Title: rbsR (DNA-binding transcriptional repressor) in Pseudomonas putida [Q88K35]

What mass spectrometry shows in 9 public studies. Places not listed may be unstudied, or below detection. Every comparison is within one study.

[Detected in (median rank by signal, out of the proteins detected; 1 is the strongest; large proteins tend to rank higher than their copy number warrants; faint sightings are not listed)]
cultured cells: no. 1300 of 2400 (4 studies, 1000 to 1900)

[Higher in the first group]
acetate vs glucose as carbon source [Pseudomonas putida KT2440 wild-type strain cultures]: quantified only in WT acetate (n=3)
acetate vs glucose as sole carbon source [rhamnolipid-producing Pseudomonas putida JAG1 (KT2440 derivative) cells grown in M9 mineral medium]: 1.5× (n=5)

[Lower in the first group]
L-malate added to D-alanine vs D-alanine alone [engineered Pseudomonas putida KT2440 strain grown in M9 minimal medium]: 1.8× (n=3)
isoprenol vs no isoprenol [Pseudomonas putida KT2440 strain HGL0640 cultured in M9 glucose medium]: 4.5× (n=3)
24 h vs 8 h in deepwell plates [Pseudomonas putida KT2440 engineered strain 2595]: 2.5× (n=3)
48 h vs 8 h in deepwell plates [Pseudomonas putida KT2440 engineered strain 2595]: 1.9× (n=3)
24 h vs 8 h in tubes [Pseudomonas putida KT2440 engineered strain 2595]: 2.8× (n=3)